**Rattus norvegicus Myh1, Uncharacterized protein [F1LRV9]**

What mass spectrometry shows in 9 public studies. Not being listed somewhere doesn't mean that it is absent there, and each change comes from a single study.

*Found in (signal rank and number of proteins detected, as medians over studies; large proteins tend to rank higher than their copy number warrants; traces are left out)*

plantaris muscle; rank 1 of 1100 (1 study)
skeletal muscle; rank 24 of 3400 (1 study)
tibialis anterior muscle; rank 12 of 640 (1 study)
biotube graft; rank 56 of 1600 (1 study)
cerebrospinal fluid; rank 100 of 990 (1 study)
lung; rank 520 of 5100 (1 study)
skin; rank 340 of 780 (1 study)
cochlea; rank 820 of 2000 (1 study)
PC12 cells; rank 2400 of 3600 (1 study)

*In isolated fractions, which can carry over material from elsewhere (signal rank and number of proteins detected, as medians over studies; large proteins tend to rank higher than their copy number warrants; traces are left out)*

L6 myoblasts, membranes; rank 890 of 6200 (1 study)

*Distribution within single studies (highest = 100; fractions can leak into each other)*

skeletal muscle 100, lung 1

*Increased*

1 day of differentiation vs undifferentiated myoblasts, in membrane-enriched fraction of rat L6 myoblast cell line differentiated into myotubes: 2.2x (n=3)
3 days of differentiation vs undifferentiated myoblasts, in membrane-enriched fraction of rat L6 myoblast cell line differentiated into myotubes: 3.9x (n=3)
7-day myotubes vs undifferentiated myoblasts, in membrane-enriched fraction of rat L6 myoblast cell line differentiated into myotubes: 4.4x (n=3)